# Mus musculus Gtf3a Transcription factor IIIA

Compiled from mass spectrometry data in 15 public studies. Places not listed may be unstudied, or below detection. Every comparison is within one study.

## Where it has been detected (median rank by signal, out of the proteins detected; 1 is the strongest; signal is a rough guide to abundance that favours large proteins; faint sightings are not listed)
• immortalized bone marrow-derived macrophages [rank 2900 of 5100 (1 study)]
• B16-F10 cells [rank 3700 of 7400 (1 study)]
• Hepa 1-6 cells [rank 4000 of 7800 (1 study)]
• cytotoxic T cells [rank 3900 of 6700 (2 studies, 3500 to 4300)]
• blood progenitor cells [rank 4700 of 8300 (1 study)]
• bone marrow inflammatory monocytes [rank 4300 of 6700 (1 study)]
• CD8+ T cells [rank 4800 of 7700 (1 study)]
• IMG microglial cells [rank 5600 of 8300 (1 study)]

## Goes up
• primary B cells from mouse lymph nodes | activated vs naive | quantified only in Activated control (n=3)
• primary CD4+ T cells from mice transduced with an empty vector | CD3/CD28 activation for 48 h vs non-stimulated, empty vector | 2.2× (n=4)
• CD8+ T cells from wild-type mice | CD3/CD28 stimulation for 48 h vs not stimulated, Foxk1 knockout | 3.1× (n=4)

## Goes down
• splenic follicular B cells from mice, sorted and activated in culture with anti-IgM and IL-4 for 24 h | Myc knockout vs control | 2.6× (n=3)
• mouse embryonic fibroblasts and early iPSC colonies during reprogramming with Yamanaka factors | CYLD-deficient vs wild-type, day 3 of reprogramming | 3.4× (n=3)
• mouse EPP2 pancreatic cancer cells with doxycycline-induced Cas9 | Elp3 knockout vs control, both with 50 nM rapamycin | 1.6× (n=5)
• MutuDC dendritic cell line from mouse | CpG vs mock | 4.7× (n=3)